# Plasmodium falciparum nuclear proteins captured by an H3K9-trimethylated histone H3 tail peptide

Biotinylated histone H3 tail peptides trimethylated at lysine 9 were incubated with native nuclear extract from mixed asexual blood-stage P. falciparum. What they captured was compared with the capture by unmodified H3 peptide. In this parasite, H3K9me3 and heterochromatin protein 1 (HP1) form heterochromatin at chromosome ends and internal islands, which silences variant antigen genes.

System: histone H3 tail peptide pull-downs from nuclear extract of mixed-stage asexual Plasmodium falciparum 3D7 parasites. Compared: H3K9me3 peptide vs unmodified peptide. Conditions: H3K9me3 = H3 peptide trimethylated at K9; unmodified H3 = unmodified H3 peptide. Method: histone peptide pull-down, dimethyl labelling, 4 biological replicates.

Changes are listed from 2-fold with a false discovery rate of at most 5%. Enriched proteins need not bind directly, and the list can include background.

Of 388 proteins tested, 2 were enriched.

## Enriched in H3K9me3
- PF3D7_1220900, Heterochromatin protein 1: 27x, 4/4 agree, q=0.002
- PF3D7_1140700, Chromo domain-containing protein: 9.5x, 2/2 agree, q=0.03

Heterochromatin protein 1, the canonical chromodomain reader of H3K9me3, is the most strongly enriched protein. A second chromodomain protein, PF3D7_1140700, is also enriched. The replicates are forward and label-swapped reverse pull-downs in pairs from the same nuclear extract, so the four replicates come from two extracts.